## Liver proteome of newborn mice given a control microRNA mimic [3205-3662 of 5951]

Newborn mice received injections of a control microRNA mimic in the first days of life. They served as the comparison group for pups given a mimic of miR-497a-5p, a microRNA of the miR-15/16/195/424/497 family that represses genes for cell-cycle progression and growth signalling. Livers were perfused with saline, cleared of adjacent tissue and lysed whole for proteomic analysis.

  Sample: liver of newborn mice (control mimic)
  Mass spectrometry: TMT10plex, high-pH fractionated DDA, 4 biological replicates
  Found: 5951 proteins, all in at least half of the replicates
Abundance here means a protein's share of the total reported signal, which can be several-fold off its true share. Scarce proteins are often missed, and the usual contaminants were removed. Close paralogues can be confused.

Rank,Symbol,Protein name,Abundance (ppm)
3205,Oas1a,2'-5'-oligoadenylate synthase 1A,35
3206,Exosc6,Exosome complex component MTR3,35
3207,Elane,Neutrophil elastase,35
3208,Marco,Macrophage receptor MARCO,35
3209,Vav2,Guanine nucleotide exchange factor VAV2,35
3210,Fam20a,Pseudokinase FAM20A,35
3211,Nhp2,H/ACA ribonucleoprotein complex subunit 2,35
3212,H2-Q10,"H-2 class I histocompatibility antigen, Q10 alpha chain",35
3213,Mpeg1,Macrophage-expressed gene 1 protein,35
3214,Cdc16,Cell division cycle protein 16 homolog,35
3215,Htra2,"Serine protease HTRA2, mitochondrial",35
3216,Pstpip2,Proline-serine-threonine phosphatase-interacting protein 2,35
3217,Ctbs,Di-N-acetylchitobiase,35
3218,Ggh,Gamma-glutamyl hydrolase,35
3219,Rnmt,mRNA cap guanine-N(7) methyltransferase,35
3220,Thoc3,THO complex subunit 3,35
3221,Nos1ap,Carboxyl-terminal PDZ ligand of neuronal nitric oxide synthase protein,35
3222,Arih1,E3 ubiquitin-protein ligase ARIH1,35
3223,Mrps25,Small ribosomal subunit protein mS25,35
3224,Fn3krp,Ketosamine-3-kinase,35
3225,Enpp4,Bis(5'-adenosyl)-triphosphatase enpp4,35
3226,Rbm27,RNA-binding protein 27,35
3227,Mfap1a,Microfibrillar-associated protein 1A,35
3228,Rfk,Riboflavin kinase,35
3229,Gvin1,Interferon-induced very large GTPase 1,35
3230,Bet1,BET1 homolog,35
3231,Mrps16,Small ribosomal subunit protein bS16m,35
3232,Kif1c,Kinesin-like protein KIF1C,35
3233,Ifitm3,Interferon-induced transmembrane protein 3,35
3234,Rfc5,Replication factor C subunit 5,35
3235,Vamp7,Vesicle-associated membrane protein 7,35
3236,Man2c1,Alpha-mannosidase 2C1,35
3237,Pdk3,"[Pyruvate dehydrogenase (acetyl-transferring)] kinase isozyme 3, mitochondrial",34
3238,Parp3,Protein mono-ADP-ribosyltransferase PARP3,34
3239,Usp8,Ubiquitin carboxyl-terminal hydrolase 8,34
3240,Psmg2,Proteasome assembly chaperone 2,34
3241,Slc25a23,Mitochondrial adenyl nucleotide antiporter SLC25A23,34
3242,Pip4k2a,Phosphatidylinositol 5-phosphate 4-kinase type-2 alpha,34
3243,Pepd,Xaa-Pro dipeptidase,34
3244,Fnbp4,Formin-binding protein 4,34
3245,Micos13,MICOS complex subunit MIC13,34
3246,Gtf2f1,General transcription factor IIF subunit 1,34
3247,Rab3d,Ras-related protein Rab-3D,34
3248,Bhmt2,S-methylmethionine--homocysteine S-methyltransferase BHMT2,34
3249,Galt,Galactose-1-phosphate uridylyltransferase,34
3250,Eml3,Echinoderm microtubule-associated protein-like 3,34
3251,Mrpl43,Large ribosomal subunit protein mL43,34
3252,Cops6,COP9 signalosome complex subunit 6,34
3253,Iqsec1,IQ motif and SEC7 domain-containing protein 1,34
3254,Hgsnat,Heparan-alpha-glucosaminide N-acetyltransferase,34
3255,Cd9,CD9 antigen,34
3256,Syk,Tyrosine-protein kinase SYK,34
3257,Pbk,Lymphokine-activated killer T-cell-originated protein kinase,34
3258,Arhgap35,Rho GTPase-activating protein 35,34
3259,Uba7,Ubiquitin-like modifier-activating enzyme 7,34
3260,Cd68,Macrosialin,34
3261,Nxt2,NTF2-related export protein 2,34
3262,Raph1,Ras association (RalGDS/AF-6) and pleckstrin homology domains 1,34
3263,Snrpd3,Small nuclear ribonucleoprotein Sm D3,34
3264,Herc1,HECT and RLD domain-containing E3 ubiquitin protein ligase family member 1,34
3265,Mrpl57,Large ribosomal subunit protein mL63,34
3266,Copz2,Coatomer subunit zeta-2,34
3267,Ptk2,Focal adhesion kinase 1,34
3268,Lpcat1,Lysophosphatidylcholine acyltransferase 1,34
3269,Ncbp3,Nuclear cap-binding protein subunit 3,34
3270,Vps53,Vacuolar protein sorting-associated protein 53 homolog,34
3271,Chlsn,Cholesin,34
3272,Rbms1,"RNA-binding motif, single-stranded-interacting protein 1",34
3273,Lama2,Laminin subunit alpha-2,34
3274,Masp1,Mannan-binding lectin serine protease 1,34
3275,Txlng,Gamma-taxilin,34
3276,Glyr1,Cytokine-like nuclear factor N-PAC,34
3277,Hm13,Signal peptide peptidase,34
3278,Phpt1,14 kDa phosphohistidine phosphatase,33
3279,Scamp1,Secretory carrier-associated membrane protein 1,33
3280,Pisd,"Phosphatidylserine decarboxylase proenzyme, mitochondrial",33
3281,Ubxn6,UBX domain-containing protein 6,33
3282,Capns1,Calpain small subunit 1,33
3283,Npm3,Nucleoplasmin-3,33
3284,Map1lc3b,Microtubule-associated protein 1 light chain 3 beta,33
3285,Cdk6,Cyclin-dependent kinase 6,33
3286,Utp15,U3 small nucleolar RNA-associated protein 15 homolog,33
3287,Bysl,Bystin,33
3288,Col6a6,Collagen alpha-6(VI) chain,33
3289,Slc67a1,Solute carrier family 22 member 18,33
3290,Tom1,Target of Myb1 membrane trafficking protein,33
3291,Uba5,Ubiquitin-like modifier-activating enzyme 5,33
3292,Naa35,"N-alpha-acetyltransferase 35, NatC auxiliary subunit",33
3293,Sugct,Succinyl-CoA:glutarate CoA-transferase,33
3294,Bcas2,Pre-mRNA-splicing factor SPF27,33
3295,Stat2,Signal transducer and activator of transcription 2,33
3296,Pld1,Phospholipase D1,33
3297,Lrrfip2,Leucine-rich repeat flightless-interacting protein 2,33
3298,Mrpl13,Large ribosomal subunit protein uL13m,33
3299,Bccip,BRCA2 and CDKN1A-interacting protein,33
3300,Mrpl44,Large ribosomal subunit protein mL44,33
3301,Pex11b,Peroxisomal membrane protein 11B,33
3302,Cops5,COP9 signalosome complex subunit 5,33
3303,Dmtn,Dematin,33
3304,Cav1,Caveolin-1,33
3305,Dbn1,Drebrin,33
3306,Rbm6,RNA-binding motif protein 6,33
3307,Tbc1d24,TBC1 domain family member 24,33
3308,Cnn2,Calponin-2,33
3309,Ighg2b,Immunoglobulin heavy constant gamma 2B,33
3310,Ccdc12,Coiled-coil domain-containing protein 12,33
3311,Tiprl,TIP41-like protein,33
3312,Snf8,Vacuolar-sorting protein SNF8,33
3313,Lratd2,LRAT domain-containing 1,33
3314,Rexo2,"Oligoribonuclease, mitochondrial",33
3315,Nrf1,Nuclear respiratory factor 1,33
3316,Trip10,Cdc42-interacting protein 4,33
3317,Chm,Rab proteins geranylgeranyltransferase component A 1,33
3318,Nup85,Nuclear pore complex protein Nup85,33
3319,Arhgap42,Rho GTPase-activating protein 42,33
3320,Abcb6,ATP-binding cassette sub-family B member 6,33
3321,Slc13a3,Na(+)/dicarboxylate cotransporter 3,32
3322,Inmt,Indolethylamine N-methyltransferase,32
3323,Syne1,Nesprin-1,32
3324,Nup54,Nuclear pore complex protein Nup54,32
3325,Hpgd,15-hydroxyprostaglandin dehydrogenase [NAD(+)],32
3326,Rnaseh2a,Ribonuclease H2 subunit A,32
3327,Tubg1,Tubulin gamma-1 chain,32
3328,Tat,Tyrosine aminotransferase,32
3329,Dhrs13,Dehydrogenase/reductase SDR family member 13,32
3330,Sipa1,Signal-induced proliferation-associated protein 1,32
3331,Arfgef1,Brefeldin A-inhibited guanine nucleotide-exchange protein 1,32
3332,Ddx54,ATP-dependent RNA helicase DDX54,32
3333,Imp4,U3 small nucleolar ribonucleoprotein protein IMP4,32
3334,Stam2,Signal transducing adapter molecule 2,32
3335,Pde12,"2',5'-phosphodiesterase 12",32
3336,Mrpl40,Large ribosomal subunit protein mL40,32
3337,Bms1,"BMS1 homolog, ribosome assembly protein (Yeast)",32
3338,Cryzl2,Quinone oxidoreductase-like protein 2,32
3339,Gosr1,Golgi SNAP receptor complex member 1,32
3340,Nat2,Arylamine N-acetyltransferase 2,32
3341,Ulk3,Serine/threonine-protein kinase ULK3,32
3342,Palld,Palladin,32
3343,Slc2a9,"Solute carrier family 2, facilitated glucose transporter member 9",32
3344,Adck5,Uncharacterized aarF domain-containing protein kinase 5,32
3345,Gp1ba,Platelet glycoprotein Ib alpha chain,32
3346,Ivns1abp,Influenza virus NS1A-binding protein homolog,32
3347,Nudt2,Bis(5'-nucleosyl)-tetraphosphatase [asymmetrical],32
3348,Mrps31,Small ribosomal subunit protein mS31,32
3349,Nf2,Merlin,32
3350,Rab4a,Ras-related protein Rab-4A,32
3351,Fam83h,Protein FAM83H,32
3352,Ciao1,Probable cytosolic iron-sulfur protein assembly protein CIAO1,32
3353,Prim2,DNA primase large subunit,32
3354,Vps26b,Vacuolar protein sorting-associated protein 26B,32
3355,Ppp1cc,Serine/threonine-protein phosphatase PP1-gamma catalytic subunit,32
3356,Mrps28,Small ribosomal subunit protein bS1m,32
3357,B4gat1,"Beta-1,4-glucuronyltransferase 1",32
3358,Akt2,RAC-beta serine/threonine-protein kinase,32
3359,Grb14,Growth factor receptor-bound protein 14,32
3360,Ppih,Peptidyl-prolyl cis-trans isomerase H,32
3361,Vma22,Vacuolar ATPase assembly protein VMA22,32
3362,Trmt10c,tRNA methyltransferase 10 homolog C,32
3363,Nr2f2,COUP transcription factor 2,32
3364,Sumo2,Small ubiquitin-related modifier 2,32
3365,Nup35,Nucleoporin NUP35,32
3366,Septin8,Septin-8,32
3367,Vps28,Vacuolar protein sorting-associated protein 28 homolog,32
3368,Ndufb3,NADH dehydrogenase [ubiquinone] 1 beta subcomplex subunit 3,32
3369,Fam210a,Protein FAM210A,32
3370,Ripk3,Receptor-interacting serine/threonine-protein kinase 3,31
3371,Vps13a,Intermembrane lipid transfer protein VPS13A,31
3372,Abcg2,Broad substrate specificity ATP-binding cassette transporter ABCG2,31
3373,Slc35d1,Nucleotide sugar transporter SLC35D1,31
3374,Carmil1,F-actin-uncapping protein LRRC16A,31
3375,Tma7,Translation machinery-associated protein 7,31
3376,Txndc9,Thioredoxin domain-containing protein 9,31
3377,Tm9sf1,Transmembrane 9 superfamily member 1,31
3378,Gyg1,Glycogenin-1,31
3379,Ampd2,AMP deaminase 2,31
3380,Ethe1,"Persulfide dioxygenase ETHE1, mitochondrial",31
3381,Rasa3,Ras GTPase-activating protein 3,31
3382,Nup88,Nuclear pore complex protein Nup88,31
3383,Mtus1,Microtubule-associated tumor suppressor 1 homolog,31
3384,Nedd8,Ubiquitin-like protein NEDD8,31
3385,Ggt5,Glutathione hydrolase 5 proenzyme,31
3386,Dmbt1,Scavenger receptor cysteine-rich domain-containing protein DMBT1,31
3387,Bcap29,B-cell receptor-associated protein 29,31
3388,Ncf4,Neutrophil cytosol factor 4,31
3389,Kifc1,Kinesin-like protein KIFC1,31
3390,Adi1,Acireductone dioxygenase,31
3391,Mrpl30,Large ribosomal subunit protein uL30m,31
3392,Exoc4,Exocyst complex component 4,31
3393,Myof,Myoferlin,31
3394,Lgals8,Galectin-8,31
3395,Eloc,Elongin-C,31
3396,Plin4,Perilipin-4,31
3397,Fdx1,"Adrenodoxin, mitochondrial",31
3398,Myoz1,Myozenin-1,31
3399,Arl1,ADP-ribosylation factor-like protein 1,31
3400,Cdipt,CDP-diacylglycerol--inositol 3-phosphatidyltransferase,31
3401,Dgkz,Diacylglycerol kinase zeta,31
3402,Tmem9b,Transmembrane protein 9B,31
3403,Ube2j1,Ubiquitin-conjugating enzyme E2 J1,31
3404,Pla2g12b,Group XIIB secretory phospholipase A2-like protein,31
3405,Washc4,WASH complex subunit 4,31
3406,Chchd10,Coiled-coil-helix-coiled-coil-helix domain-containing 10,31
3407,Alas2,"5-aminolevulinate synthase, erythroid-specific, mitochondrial",31
3408,Mipep,Mitochondrial intermediate peptidase,31
3409,Zc3h13,Zinc finger CCCH domain-containing protein 13,31
3410,Ifi35,Interferon-induced 35 kDa protein homolog,31
3411,Gba1,Lysosomal acid glucosylceramidase,31
3412,Wdfy3,WD repeat and FYVE domain-containing protein 3,31
3413,Plekhf2,Pleckstrin homology domain-containing family F member 2,31
3414,Rrs1,Ribosome biogenesis regulatory protein homolog,31
3415,Parp12,Protein mono-ADP-ribosyltransferase PARP12,30
3416,Mark3,MAP/microtubule affinity-regulating kinase 3,30
3417,Mib1,E3 ubiquitin-protein ligase MIB1,30
3418,Hmgn5,High mobility group nucleosome-binding domain-containing protein 5,30
3419,C2cd2l,Phospholipid transfer protein C2CD2L,30
3420,Gp5,Platelet glycoprotein V,30
3421,Phkb,Phosphorylase b kinase regulatory subunit beta,30
3422,Grk2,Beta-adrenergic receptor kinase 1,30
3423,Trip13,Pachytene checkpoint protein 2 homolog,30
3424,Pelp1,"Proline-, glutamic acid- and leucine-rich protein 1",30
3425,Xpo4,Exportin-4,30
3426,Rbm5,RNA-binding protein 5,30
3427,Nudcd2,NudC domain-containing protein 2,30
3428,Phlda1,Pleckstrin homology-like domain family A member 1,30
3429,Pcid2,PCI domain-containing protein 2,30
3430,Tpm3,Tropomyosin alpha-3 chain,30
3431,Atrn,Attractin,30
3432,Tspan31,Tetraspanin-31,30
3433,Ntpcr,Cancer-related nucleoside-triphosphatase homolog,30
3434,Trir,Telomerase RNA component interacting RNase,30
3435,Ric8a,Chaperone Ric-8A,30
3436,Atpaf2,ATP synthase mitochondrial F1 complex assembly factor 2,30
3437,Prpf38b,Pre-mRNA-splicing factor 38B,30
3438,Myo1g,Unconventional myosin-Ig,30
3439,Tomm20,Mitochondrial import receptor subunit TOM20 homolog,30
3440,Vta1,Vacuolar protein sorting-associated protein VTA1 homolog,30
3441,Dmap1,DNA methyltransferase 1-associated protein 1,30
3442,Hk3,Hexokinase-3,30
3443,Babam2,BRISC and BRCA1-A complex member 2,30
3444,Cc2d1b,Coiled-coil and C2 domain-containing protein 1B,30
3445,Mrps7,Small ribosomal subunit protein uS7m,30
3446,Nt5c,"5'(3')-deoxyribonucleotidase, cytosolic type",30
3447,Agfg2,Arf-GAP domain and FG repeat-containing protein 2,30
3448,Nutf2,Nuclear transport factor 2,30
3449,Nelfcd,Negative elongation factor D,30
3450,Slc27a4,Long-chain fatty acid transport protein 4,30
3451,Dpf2,Zinc finger protein ubi-d4,30
3452,Gabarapl2,Gamma-aminobutyric acid receptor-associated protein-like 2,30
3453,Gatad2b,Transcriptional repressor p66-beta,30
3454,Wdr33,pre-mRNA 3' end processing protein WDR33,30
3455,Cyp2d9,Cytochrome P450 2D9,30
3456,Slc1a4,Neutral amino acid transporter A,30
3457,Myo7a,Unconventional myosin-VIIa,30
3458,Ogn,Mimecan,30
3459,Pafah2,"Platelet-activating factor acetylhydrolase 2, cytoplasmic",30
3460,Ube2v2,Ubiquitin-conjugating enzyme E2 variant 2,30
3461,Tarbp2,RISC-loading complex subunit TARBP2,29
3462,Bltp3b,Bridge-like lipid transfer protein family member 3B,29
3463,Ttc39c,Tetratricopeptide repeat protein 39C,29
3464,Col4a1,Collagen alpha-1(IV) chain,29
3465,Ptms,Parathymosin,29
3466,Brd4,Bromodomain-containing protein 4,29
3467,Tut1,Speckle targeted PIP5K1A-regulated poly(A) polymerase,29
3468,Tmem186,Transmembrane protein 186,29
3469,Nexn,Nexilin,29
3470,Q9D937,Uncharacterized protein C11orf98 homolog,29
3471,Elmo1,Engulfment and cell motility protein 1,29
3472,Casp9,Caspase-9,29
3473,Pxmp2,Peroxisomal membrane protein 2,29
3474,Rasgrp2,RAS guanyl-releasing protein 2,29
3475,Pole3,DNA polymerase epsilon subunit 3,29
3476,Stx8,Syntaxin-8,29
3477,Exoc5,Exocyst complex component 5,29
3478,Plxnb1,Plexin-B1,29
3479,Mcts1,Malignant T-cell-amplified sequence 1,29
3480,Ncbp2,Nuclear cap-binding protein subunit 2,29
3481,Acot8,Acyl-coenzyme A thioesterase 8,29
3482,Pdk2,"[Pyruvate dehydrogenase (acetyl-transferring)] kinase isozyme 2, mitochondrial",29
3483,Samd9l,Sterile alpha motif domain-containing protein 9-like,29
3484,Arpc5l,Actin-related protein 2/3 complex subunit 5-like protein,29
3485,Entpd1,Ectonucleoside triphosphate diphosphohydrolase 1,29
3486,Atp1a2,Sodium/potassium-transporting ATPase subunit alpha-2,29
3487,Shank3,SH3 and multiple ankyrin repeat domains protein 3,29
3488,Tbl1x,F-box-like/WD repeat-containing protein TBL1X,29
3489,Trim12c,Tripartite motif-containing 12C,29
3490,Mbd2,Methyl-CpG-binding domain protein 2,29
3491,Klkb1,Plasma kallikrein,29
3492,Brcc3,Lys-63-specific deubiquitinase BRCC36,29
3493,Rbm47,RNA-binding protein 47,29
3494,Ptpn12,Tyrosine-protein phosphatase non-receptor type 12,29
3495,Itgam,Integrin alpha-M,29
3496,Mepce,7SK snRNA methylphosphate capping enzyme,29
3497,Mfn2,Mitofusin-2,29
3498,Rdh13,Retinol dehydrogenase 13,29
3499,Ndufab1,"Acyl carrier protein, mitochondrial",29
3500,Fcgrt,IgG receptor FcRn large subunit p51,29
3501,Shc1,SHC-transforming protein 1,29
3502,Tmem109,Voltage-gated monoatomic cation channel TMEM109,29
3503,Mrps2,Small ribosomal subunit protein uS2m,29
3504,Hat1,Histone acetyltransferase type B catalytic subunit,29
3505,Lsr,Lipolysis-stimulated lipoprotein receptor,29
3506,Smpdl3a,Cyclic GMP-AMP phosphodiesterase SMPDL3A,29
3507,Dusp23,Dual specificity protein phosphatase 23,29
3508,Mdc1,Mediator of DNA damage checkpoint protein 1,29
3509,Gdi1,Rab GDP dissociation inhibitor alpha,29
3510,Dpm3,Dolichol-phosphate mannosyltransferase subunit 3,29
3511,Tstd3,Thiosulfate sulfurtransferase/rhodanese-like domain-containing protein 3,29
3512,Abcc3,ATP-binding cassette sub-family C member 3,29
3513,Mrpl32,Large ribosomal subunit protein bL32m,29
3514,Cdc27,Cell division cycle protein 27 homolog,29
3515,Hectd3,E3 ubiquitin-protein ligase HECTD3,28
3516,Abhd11,sn-1-specific diacylglycerol lipase ABHD11,28
3517,Sar1a,Small COPII coat GTPase SAR1A,28
3518,Myom3,Myomesin-3,28
3519,Cog2,Conserved oligomeric Golgi complex subunit 2,28
3520,Gm2663,Predicted gene 2663,28
3521,Prps2,Ribose-phosphate pyrophosphokinase 2,28
3522,Ube2c,Ubiquitin-conjugating enzyme E2 C,28
3523,Adam17,Disintegrin and metalloproteinase domain-containing protein 17,28
3524,F7,Coagulation factor VII,28
3525,Ctcf,Transcriptional repressor CTCF,28
3526,Ppp2r2d,Serine/threonine-protein phosphatase 2A 55 kDa regulatory subunit B delta isoform,28
3527,Wdr81,WD repeat-containing protein 81,28
3528,Ltn1,E3 ubiquitin-protein ligase listerin,28
3529,Tyms,Thymidylate synthase,28
3530,Sco2,"Protein SCO2 homolog, mitochondrial",28
3531,Ubr5,E3 ubiquitin-protein ligase UBR5,28
3532,Paox,Peroxisomal N(1)-acetyl-spermine/spermidine oxidase,28
3533,Engase,Cytosolic endo-beta-N-acetylglucosaminidase,28
3534,Arhgap5,Rho GTPase-activating protein 5,28
3535,Kti12,Protein KTI12 homolog,28
3536,Snx17,Sorting nexin-17,28
3537,Surf6,Surfeit locus protein 6,28
3538,Letmd1,LETM1 domain-containing protein 1,28
3539,Riox1,Ribosomal oxygenase 1,28
3540,Tnni2,"Troponin I, fast skeletal muscle",28
3541,Plvap,Plasmalemma vesicle-associated protein,28
3542,Slc10a1,Hepatic sodium/bile acid cotransporter,28
3543,C8a,Complement component C8 alpha chain,28
3544,Myl6b,Myosin light chain 6B,28
3545,Ncf1,Neutrophil cytosol factor 1,28
3546,Yif1b,Protein YIF1B,28
3547,Srpk1,SRSF protein kinase 1,28
3548,Dctn6,Dynactin subunit 6,28
3549,Plcg2,"1-phosphatidylinositol 4,5-bisphosphate phosphodiesterase gamma-2",28
3550,Tbce,Tubulin-specific chaperone E,28
3551,Mms19,MMS19 nucleotide excision repair protein homolog,28
3552,Zc3h14,Zinc finger CCCH domain-containing protein 14,28
3553,Pdcl,Phosducin-like protein,28
3554,Mob1b,MOB kinase activator 1B,28
3555,Tox4,TOX high mobility group box family member 4,28
3556,Lyve1,Lymphatic vessel endothelial hyaluronic acid receptor 1,28
3557,Srgap2,SLIT-ROBO Rho GTPase-activating protein 2,28
3558,Aqr,RNA helicase aquarius,28
3559,Aqp9,Aquaporin-9,28
3560,Ttc4,Tetratricopeptide repeat protein 4,28
3561,Aacs,Acetoacetyl-CoA synthetase,28
3562,Grsf1,G-rich sequence factor 1,28
3563,Pbrm1,Protein polybromo-1,28
3564,Pacs1,Phosphofurin acidic cluster sorting protein 1,28
3565,Pik3r4,Phosphoinositide 3-kinase regulatory subunit 4,27
3566,Tbc1d9b,TBC1 domain family member 9B,27
3567,Nadsyn1,Glutamine-dependent NAD(+) synthetase,27
3568,Stag1,Cohesin subunit SA-1,27
3569,Rhot1,Mitochondrial Rho GTPase 1,27
3570,Usp25,Ubiquitin carboxyl-terminal hydrolase 25,27
3571,Rab21,Ras-related protein Rab-21,27
3572,Serpinb9,Leukocyte elastase inhibitor,27
3573,Plod3,Multifunctional procollagen lysine hydroxylase and glycosyltransferase LH3,27
3574,Casp1,Caspase-1,27
3575,Wdr48,WD repeat-containing protein 48,27
3576,Nfib,Nuclear factor 1 B-type,27
3577,Acan,Aggrecan core protein,27
3578,Cyp2c54,Cytochrome P450 2C54,27
3579,Aspg,60 kDa lysophospholipase,27
3580,Usp19,Ubiquitin carboxyl-terminal hydrolase 19,27
3581,Pex5,Peroxisomal targeting signal 1 receptor,27
3582,Mapkap1,Target of rapamycin complex 2 subunit MAPKAP1,27
3583,Eif1a,Eukaryotic translation initiation factor 1A,27
3584,Trappc3,Trafficking protein particle complex subunit 3,27
3585,Dusp9,Dual specificity protein phosphatase,27
3586,Rxra,Retinoic acid receptor RXR-alpha,27
3587,Ptprj,Receptor-type tyrosine-protein phosphatase eta,27
3588,Tmem230,Transmembrane protein 230,27
3589,Serinc3,Serine incorporator 3,27
3590,Sft2d3,Vesicle transport protein SFT2C,27
3591,Septin6,Septin-6,27
3592,Senp7,Sentrin-specific protease 7,27
3593,Cryzl1,Quinone oxidoreductase-like protein 1,27
3594,Gpcpd1,Glycerophosphocholine phosphodiesterase GPCPD1,27
3595,Mtmr3,"Phosphatidylinositol-3,5-bisphosphate 3-phosphatase MTMR3",27
3596,Trim33,E3 ubiquitin-protein ligase TRIM33,27
3597,Sephs1,"Selenide, water dikinase 1",27
3598,Hapln1,Hyaluronan and proteoglycan link protein 1,27
3599,Tmx3,Protein disulfide-isomerase TMX3,27
3600,Psme4,Proteasome activator complex subunit 4,27
3601,Emc3,ER membrane protein complex subunit 3,27
3602,Vps33b,Vacuolar protein sorting-associated protein 33B,27
3603,Csn1s2a,Alpha-S2-casein-like A,27
3604,Papola,Poly(A) polymerase alpha,27
3605,Ddx52,Probable ATP-dependent RNA helicase DDX52,27
3606,Parvb,Beta-parvin,27
3607,Camk1d,Calcium/calmodulin-dependent protein kinase type 1D,27
3608,Mvd,Diphosphomevalonate decarboxylase,27
3609,Zc3h4,Zinc finger CCCH domain-containing protein 4,27
3610,Mtfr1l,Mitochondrial fission regulator 1-like,27
3611,Man2a2,Alpha-mannosidase 2x,27
3612,Pno1,RNA-binding protein PNO1,26
3613,Mmp9,Matrix metalloproteinase-9,26
3614,Nucb1,Nucleobindin-1,26
3615,Usp48,Ubiquitin carboxyl-terminal hydrolase 48,26
3616,Fhl3,Four and a half LIM domains protein 3,26
3617,Hexim1,Protein HEXIM1,26
3618,Peg10,Retrotransposon-derived protein PEG10,26
3619,Itgal,Integrin alpha-L,26
3620,Znf385a,Zinc finger protein 385A,26
3621,Paf1,RNA polymerase II-associated factor 1 homolog,26
3622,Exosc5,Exosome complex component RRP46,26
3623,Pi4k2a,Phosphatidylinositol 4-kinase type 2-alpha,26
3624,Cog5,Conserved oligomeric Golgi complex subunit 5,26
3625,Cdc40,Pre-mRNA-processing factor 17,26
3626,Oxnad1,Oxidoreductase NAD-binding domain-containing protein 1,26
3627,Pon2,Serum paraoxonase/arylesterase 2,26
3628,Oga,Protein O-GlcNAcase,26
3629,Ccz1,Vacuolar fusion protein CCZ1 homolog,26
3630,Synpo2l,Synaptopodin 2-like protein,26
3631,C8g,Complement component C8 gamma chain,26
3632,Ppme1,Protein phosphatase methylesterase 1,26
3633,Gsta2,Glutathione S-transferase A2,26
3634,Pwp2,Periodic tryptophan protein 2 homolog,26
3635,Rab33b,Ras-related protein Rab-33B,26
3636,Nufip2,FMR1-interacting protein NUFIP2,26
3637,Scyl1,N-terminal kinase-like protein,26
3638,Noc3l,Nucleolar complex protein 3 homolog,26
3639,Heatr3,HEAT repeat-containing protein 3,26
3640,Gosr2,Golgi SNAP receptor complex member 2,26
3641,Nop53,Ribosome biogenesis protein NOP53,26
3642,Csrp3,Cysteine and glycine-rich protein 3,26
3643,Tax1bp1,Tax1-binding protein 1 homolog,26
3644,Chaf1a,Chromatin assembly factor 1 subunit A,26
3645,Lum,Lumican,26
3646,Arhgap18,Rho GTPase-activating protein 18,26
3647,Rprd2,Regulation of nuclear pre-mRNA domain-containing protein 2,26
3648,Cant1,Soluble calcium-activated nucleotidase 1,26
3649,Ltbp4,Latent-transforming growth factor beta-binding protein 4,26
3650,Fnbp1l,Formin-binding protein 1-like,26
3651,Tacc1,Transforming acidic coiled-coil-containing protein 1,26
3652,Ap3s1,AP-3 complex subunit sigma-1,26
3653,Mtm1,Myotubularin,26
3654,Gatb,"Glutamyl-tRNA(Gln) amidotransferase subunit B, mitochondrial",26
3655,Ythdf2,YTH domain-containing family protein 2,26
3656,Stam,Signal transducing adapter molecule 1,26
3657,Skt,Sickle tail protein,26
3658,Igsf1,Immunoglobulin superfamily member 1,26
3659,Selenof,Selenoprotein F,26
3660,Tmed3,Transmembrane emp24 domain-containing protein 3,26
3661,Myot,Myotilin,26
3662,Strn3,Striatin-3,26